## NADH dehydrogenase [ubiquinone] 1 alpha subcomplex subunit 12 (Os10g0579300), Oryza sativa

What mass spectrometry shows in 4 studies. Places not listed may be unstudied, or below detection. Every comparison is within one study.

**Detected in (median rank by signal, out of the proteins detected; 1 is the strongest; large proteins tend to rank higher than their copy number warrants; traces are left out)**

seed; rank 2200 of 6000 (1 study)
seedling; rank 2000 of 4200 (1 study)
leaf; rank 3400 of 7800 (3 studies, 2500 to 5800)

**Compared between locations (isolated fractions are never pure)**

seed vs leaf, in Oryza sativa: 1.8× higher (n=3)